== CD276, CD276 antigen in Bos taurus ==

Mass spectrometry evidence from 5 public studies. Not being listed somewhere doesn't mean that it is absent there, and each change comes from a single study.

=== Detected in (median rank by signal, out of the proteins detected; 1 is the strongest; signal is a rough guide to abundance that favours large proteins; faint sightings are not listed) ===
granulosa cells	no. 1600 of 4100 (1 study)
cumulus cells	no. 1400 of 2100 (1 study)
testis	no. 2100 of 4400 (1 study)
myoblasts	no. 3100 of 4800 (1 study)

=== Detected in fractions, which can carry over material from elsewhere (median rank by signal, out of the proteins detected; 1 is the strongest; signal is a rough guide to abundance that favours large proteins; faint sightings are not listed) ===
BL20 cells, extracellular vesicles (Bos taurus with Theileria annulata)	no. 200 of 810 (1 study)